Title: RBBP7 (RB binding protein 7, chromatin remodeling factor) in Sus scrofa [A0A5G2QYY5]

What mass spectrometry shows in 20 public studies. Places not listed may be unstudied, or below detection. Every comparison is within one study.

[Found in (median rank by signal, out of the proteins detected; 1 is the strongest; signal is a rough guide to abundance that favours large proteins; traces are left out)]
  pancreatic ductal organoids  no. 290 of 8300 (1 study)
  airway leukocytes  no. 370 of 2400 (1 study)
  granulosa cells  no. 540 of 3700 (2 studies, 480 to 610)
  peripheral blood mononuclear cells  no. 490 of 2800 (1 study)
  IPEC-J2 cells (Sus scrofa with Salmonella enterica)  no. 650 of 2100 (1 study)
  left atrium  no. 1200 of 5200 (1 study)
  right atrium  no. 1200 of 5200 (1 study)
  endometrium  no. 1300 of 5100 (1 study)
  duodenum  no. 1100 of 3500 (1 study)
  right ventricle  no. 1400 of 5000 (1 study)
  left ventricle  no. 1400 of 5000 (1 study)
  IPEC-J2 cells  no. 950 of 2000 (1 study)
  pancreas  no. 1700 of 6500 (2 studies, 970 to 2400)
  cecum  no. 1300 of 3500 (1 study)
  liver  no. 1600 of 5600 (1 study)
  longissimus dorsi muscle  no. 1500 of 5100 (1 study)
  stomach pylorus  no. 1400 of 3000 (1 study)
  proximal colon  no. 1600 of 3500 (1 study)
  lung  no. 1800 of 4200 (2 studies, 1400 to 2200)
  anterior pituitary cells  no. 2300 of 6400 (1 study)
  cerebral cortex  no. 1900 of 4600 (1 study)
  ileum  no. 1800 of 3300 (1 study)
  stomach fundus  no. 1500 of 2400 (1 study)
  distal colon  no. 1800 of 3200 (1 study)
  lung  no. 2200 of 4600 (1 study)
  jejunum  no. 1900 of 3500 (1 study)
  lung lower lobe  no. 2000 of 3200 (1 study)
  heart left ventricle  no. 2200 of 3500 (1 study)
  pituitary gland  no. 3900 of 6400 (1 study)